**Subcellular compartments of Saccharomyces cerevisiae proteins mapped by hyperLOPIT [1-305 of 915]**

Budding yeast cells were gently lysed, and their membranes and organelles were separated along a density gradient. The gradient fractions were labelled with isobaric tandem mass tags (TMT) and quantified together, so each protein gets a distribution profile across the gradient. Proteins were then assigned to compartments by how closely their profiles matched those of well-known marker proteins.

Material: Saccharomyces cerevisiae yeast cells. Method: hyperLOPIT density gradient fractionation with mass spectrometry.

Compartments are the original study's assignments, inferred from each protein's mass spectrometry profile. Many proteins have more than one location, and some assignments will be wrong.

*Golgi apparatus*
{"symbol": "AIM14", "note": ""}
{"symbol": "AKR1", "note": ""}
{"symbol": "ANP1", "note": ""}
{"symbol": "ANY1", "note": ""}
{"symbol": "ATX2", "note": ""}
{"symbol": "AUR1", "note": ""}
{"symbol": "BSC6", "note": ""}
{"symbol": "CDC1", "note": ""}
{"symbol": "CDC50", "note": ""}
{"symbol": "COY1", "note": ""}
{"symbol": "CPR8", "note": ""}
{"symbol": "DCR2", "note": "UniProt gives cytoplasm"}
{"symbol": "DNF3", "note": ""}
{"symbol": "DRS2", "note": ""}
{"symbol": "EMP70", "note": "UniProt gives endosome membrane and vacuole"}
{"symbol": "EPS1", "note": "UniProt gives endoplasmic reticulum"}
{"symbol": "ERV2", "note": "UniProt gives endoplasmic reticulum"}
{"symbol": "GDA1", "note": ""}
{"symbol": "GDT1", "note": ""}
{"symbol": "GEF1", "note": ""}
{"symbol": "GMH1", "note": ""}
{"symbol": "GNT1", "note": ""}
{"symbol": "GOS1", "note": ""}
{"symbol": "GRX6", "note": "UniProt gives vacuole"}
{"symbol": "GRX7", "note": ""}
{"symbol": "HOC1", "note": ""}
{"symbol": "IPT1", "note": ""}
{"symbol": "KEI1", "note": ""}
{"symbol": "KEX1", "note": ""}
{"symbol": "KEX2", "note": ""}
{"symbol": "KRE2", "note": ""}
{"symbol": "KTR1", "note": ""}
{"symbol": "KTR3", "note": ""}
{"symbol": "KTR4", "note": ""}
{"symbol": "KTR6", "note": ""}
{"symbol": "KTR7", "note": ""}
{"symbol": "MDR1", "note": "UniProt gives cytoplasm"}
{"symbol": "MNL2", "note": "UniProt gives endoplasmic reticulum"}
{"symbol": "MNN1", "note": ""}
{"symbol": "MNN10", "note": ""}
{"symbol": "MNN11", "note": ""}
{"symbol": "MNN2", "note": ""}
{"symbol": "MNN4", "note": ""}
{"symbol": "MNN5", "note": ""}
{"symbol": "MNN9", "note": ""}
{"symbol": "MNT2", "note": ""}
{"symbol": "MNT3", "note": ""}
{"symbol": "NEO1", "note": ""}
{"symbol": "NPP1", "note": ""}
{"symbol": "OCH1", "note": ""}
{"symbol": "PMR1", "note": ""}
{"symbol": "PTM1", "note": ""}
{"symbol": "RBD2", "note": ""}
{"symbol": "RCY1", "note": "UniProt gives cytoplasm and bud neck"}
{"symbol": "SEC23", "note": ""}
{"symbol": "SEC24", "note": ""}
{"symbol": "SFB2", "note": ""}
{"symbol": "SFT1", "note": ""}
{"symbol": "SFT2", "note": ""}
{"symbol": "STE13", "note": "UniProt gives vacuole"}
{"symbol": "SUR1", "note": ""}
{"symbol": "TLG2", "note": ""}
{"symbol": "TMN2", "note": "UniProt gives vacuole"}
{"symbol": "TMN3", "note": ""}
{"symbol": "TPO5", "note": ""}
{"symbol": "TVP18", "note": ""}
{"symbol": "TVP23", "note": ""}
{"symbol": "VAN1", "note": ""}
{"symbol": "VPS45", "note": "UniProt gives cytoplasm and vacuole"}
{"symbol": "VRG4", "note": ""}
{"symbol": "YBR220C", "note": ""}
{"symbol": "YCR043C", "note": ""}
{"symbol": "YHR078W", "note": ""}
{"symbol": "YIF1", "note": ""}
{"symbol": "YIP4", "note": ""}
{"symbol": "YIP5", "note": ""}
{"symbol": "YKL063C", "note": ""}
{"symbol": "YMD8", "note": ""}
{"symbol": "YND1", "note": ""}
{"symbol": "YOL107W", "note": ""}
{"symbol": "ZRG17", "note": "UniProt gives endoplasmic reticulum"}

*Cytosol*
{"gene": "AAP1", "note": ""}
{"gene": "ADE12", "note": ""}
{"gene": "ADE13", "note": ""}
{"gene": "ADE16", "note": ""}
{"gene": "ADE17", "note": ""}
{"gene": "ADE6", "note": ""}
{"gene": "ALD2", "note": ""}
{"gene": "ALD6", "note": ""}
{"gene": "APE2", "note": ""}
{"gene": "ARC1", "note": ""}
{"gene": "ARG1", "note": ""}
{"gene": "ARG3", "note": ""}
{"gene": "ARG4", "note": ""}
{"gene": "ARO10", "note": ""}
{"gene": "ARO9", "note": ""}
{"gene": "ASN1", "note": ""}
{"gene": "ASN2", "note": ""}
{"gene": "BAT2", "note": ""}
{"gene": "BNA5", "note": ""}
{"gene": "CAF16", "note": ""}
{"gene": "CAR1", "note": ""}
{"gene": "CAR2", "note": ""}
{"gene": "CDC60", "note": ""}
{"gene": "CHC1", "note": ""}
{"gene": "CPA2", "note": ""}
{"gene": "CRM1", "note": ""}
{"gene": "CSE1", "note": ""}
{"gene": "CYS3", "note": ""}
{"gene": "CYS4", "note": ""}
{"gene": "DAK1", "note": ""}
{"gene": "DCS1", "note": ""}
{"gene": "DCS2", "note": ""}
{"gene": "DED81", "note": ""}
{"gene": "DLD3", "note": ""}
{"gene": "DUG1", "note": ""}
{"gene": "DYS1", "note": ""}
{"gene": "EMI2", "note": ""}
{"gene": "EMW1", "note": ""}
{"gene": "ENO1", "note": ""}
{"gene": "ENO2", "note": ""}
{"gene": "FBP26", "note": ""}
{"gene": "FRS1", "note": ""}
{"gene": "FRS2", "note": ""}
{"gene": "GDB1", "note": ""}
{"gene": "GEA1", "note": ""}
{"gene": "GLC3", "note": ""}
{"gene": "GLK1", "note": ""}
{"gene": "GLN4", "note": ""}
{"gene": "GLY1", "note": ""}
{"gene": "GPH1", "note": ""}
{"gene": "GPM1", "note": ""}
{"gene": "GSH1", "note": ""}
{"gene": "GSH2", "note": ""}
{"gene": "GUA1", "note": ""}
{"gene": "GUS1", "note": ""}
{"gene": "HEM13", "note": ""}
{"gene": "HIS1", "note": ""}
{"gene": "HOM2", "note": ""}
{"gene": "HOM3", "note": ""}
{"gene": "ILS1", "note": ""}
{"gene": "ISN1", "note": ""}
{"gene": "KAP104", "note": ""}
{"gene": "KAP114", "note": ""}
{"gene": "KAP123", "note": ""}
{"gene": "KAP95", "note": ""}
{"gene": "LOS1", "note": ""}
{"gene": "LYS2", "note": ""}
{"gene": "MDE1", "note": ""}
{"gene": "MES1", "note": ""}
{"gene": "MET12", "note": ""}
{"gene": "MET13", "note": ""}
{"gene": "MET18", "note": "UniProt gives nucleus"}
{"gene": "MET5", "note": ""}
{"gene": "MRS6", "note": ""}
{"gene": "MSN5", "note": ""}
{"gene": "NIF3", "note": "UniProt gives mitochondrion"}
{"gene": "NIP1", "note": ""}
{"gene": "NMD5", "note": ""}
{"gene": "NTH1", "note": ""}
{"gene": "OXP1", "note": ""}
{"gene": "OYE2", "note": ""}
{"gene": "OYE3", "note": ""}
{"gene": "PAN5", "note": ""}
{"gene": "PDC6", "note": ""}
{"gene": "PGI1", "note": ""}
{"gene": "PNP1", "note": ""}
{"gene": "PPT1", "note": "UniProt gives nucleus"}
{"gene": "PRO3", "note": ""}
{"gene": "PSE1", "note": ""}
{"gene": "PYC1", "note": ""}
{"gene": "PYC2", "note": ""}
{"gene": "SAH1", "note": ""}
{"gene": "SIT4", "note": ""}
{"gene": "SSE2", "note": ""}
{"gene": "SXM1", "note": ""}
{"gene": "TDH1", "note": ""}
{"gene": "TDH2", "note": ""}
{"gene": "TDH3", "note": ""}
{"gene": "THI6", "note": ""}
{"gene": "TKL1", "note": ""}
{"gene": "TRL1", "note": ""}
{"gene": "TRM44", "note": ""}
{"gene": "TRM5", "note": ""}
{"gene": "TRP3", "note": ""}
{"gene": "TRP5", "note": ""}
{"gene": "TSA2", "note": ""}
{"gene": "UBA1", "note": ""}
{"gene": "UBP12", "note": ""}
{"gene": "UBP2", "note": ""}
{"gene": "UFD2", "note": ""}
{"gene": "UGA1", "note": ""}
{"gene": "URA2", "note": ""}
{"gene": "VAS1", "note": ""}
{"gene": "YMR196W", "note": ""}
{"gene": "YMR226C", "note": ""}
{"gene": "YNK1", "note": ""}
{"gene": "YOL098C", "note": ""}
{"gene": "ZWF1", "note": ""}

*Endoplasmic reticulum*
{"gene": "ALE1", "note": ""}
{"gene": "ALG1", "note": ""}
{"gene": "ALG11", "note": ""}
{"gene": "ALG12", "note": ""}
{"gene": "ALG2", "note": ""}
{"gene": "ALG3", "note": ""}
{"gene": "ALG5", "note": ""}
{"gene": "ALG9", "note": ""}
{"gene": "ANT1", "note": "UniProt gives peroxisome"}
{"gene": "ARE1", "note": ""}
{"gene": "AYR1", "note": ""}
{"gene": "BFR1", "note": ""}
{"gene": "BIG1", "note": ""}
{"gene": "CBR1", "note": "UniProt gives mitochondrion"}
{"gene": "CDS1", "note": ""}
{"gene": "CHO1", "note": ""}
{"gene": "CHO2", "note": ""}
{"gene": "CNE1", "note": ""}
{"gene": "CPR5", "note": ""}
{"gene": "CST26", "note": "UniProt gives lipid droplet"}
{"gene": "CWH41", "note": ""}
{"gene": "CWH43", "note": ""}
{"gene": "CYB5", "note": ""}
{"gene": "DPL1", "note": ""}
{"gene": "DPM1", "note": ""}
{"gene": "EFR3", "note": ""}
{"gene": "EHT1", "note": ""}
{"gene": "ELO1", "note": ""}
{"gene": "ELO2", "note": ""}
{"gene": "ELO3", "note": ""}
{"gene": "EMC1", "note": ""}
{"gene": "EMC10", "note": ""}
{"gene": "EMC2", "note": ""}
{"gene": "EMC4", "note": ""}
{"gene": "EMC5", "note": ""}
{"gene": "ERG1", "note": ""}
{"gene": "ERG11", "note": ""}
{"gene": "ERG2", "note": ""}
{"gene": "ERG24", "note": ""}
{"gene": "ERG25", "note": ""}
{"gene": "ERG26", "note": ""}
{"gene": "ERG27", "note": ""}
{"gene": "ERG28", "note": ""}
{"gene": "ERG29", "note": ""}
{"gene": "ERG3", "note": ""}
{"gene": "ERG4", "note": ""}
{"gene": "ERG5", "note": ""}
{"gene": "ERG6", "note": ""}
{"gene": "ERG9", "note": ""}
{"gene": "ERJ5", "note": ""}
{"gene": "ERO1", "note": ""}
{"gene": "EUG1", "note": ""}
{"gene": "FMP27", "note": ""}
{"gene": "GAA1", "note": ""}
{"gene": "GET1", "note": ""}
{"gene": "GPI17", "note": ""}
{"gene": "GPI8", "note": ""}
{"gene": "GPT2", "note": ""}
{"gene": "GSF2", "note": ""}
{"gene": "GTB1", "note": ""}
{"gene": "HFD1", "note": "UniProt gives lipid droplet and mitochondrion"}
{"gene": "HLJ1", "note": ""}
{"gene": "HMG1", "note": ""}
{"gene": "HRD3", "note": ""}
{"gene": "IFA38", "note": ""}
{"gene": "IRC22", "note": ""}
{"gene": "IST2", "note": "UniProt gives cell membrane"}
{"gene": "KAR2", "note": ""}
{"gene": "KRE5", "note": ""}
{"gene": "LAC1", "note": ""}
{"gene": "LAG1", "note": ""}
{"gene": "LCB1", "note": ""}
{"gene": "LCB2", "note": ""}
{"gene": "LHS1", "note": ""}
{"gene": "LYS1", "note": "UniProt gives peroxisome"}
{"gene": "MCD4", "note": ""}
{"gene": "MDH3", "note": "UniProt gives peroxisome"}
{"gene": "MNS1", "note": ""}
{"gene": "MPD1", "note": ""}
{"gene": "MPD2", "note": ""}
{"gene": "MSC1", "note": ""}
{"gene": "MSC7", "note": ""}
{"gene": "MST28", "note": ""}
{"gene": "NCP1", "note": ""}
{"gene": "NSG1", "note": ""}
{"gene": "NSG2", "note": ""}
{"gene": "NTE1", "note": ""}
{"gene": "NVJ2", "note": ""}
{"gene": "OLE1", "note": ""}
{"gene": "OSH6", "note": ""}
{"gene": "OST1", "note": ""}
{"gene": "OST2", "note": ""}
{"gene": "OST3", "note": ""}
{"gene": "OST5", "note": ""}
{"gene": "PBR1", "note": ""}
{"gene": "PCS60", "note": "UniProt gives peroxisome"}
{"gene": "PDI1", "note": ""}
{"gene": "PER33", "note": ""}
{"gene": "PEX11", "note": "UniProt gives peroxisome"}
{"gene": "PEX14", "note": "UniProt gives peroxisome"}
{"gene": "PEX25", "note": "UniProt gives peroxisome"}
{"gene": "PGA2", "note": ""}
{"gene": "PGA3", "note": ""}
{"gene": "PHO86", "note": ""}
{"gene": "PHO88", "note": ""}
{"gene": "PIL1", "note": "UniProt gives lipid droplet"}

Most assignments fit textbook locations: the vacuolar ATPase subunit VPH1 and vacuolar transporters sit in the vacuole, PMA1 and the hexose transporter HXT2 in the plasma membrane, TOM40 and the cytochrome c oxidase assembly factor COA6 in mitochondria, and nucleoporins and ribosome biogenesis factors in the nucleus. Large stable complexes such as the proteasome and ribosome form their own classes because they sediment as particles rather than with a membrane compartment, which is why the RNA helicase DBP2 groups with ribosomes. A few calls, such as FOL1 in the nucleus and the COPII coat protein SEC23 in the Golgi, reflect co-fractionation rather than their usual site of action.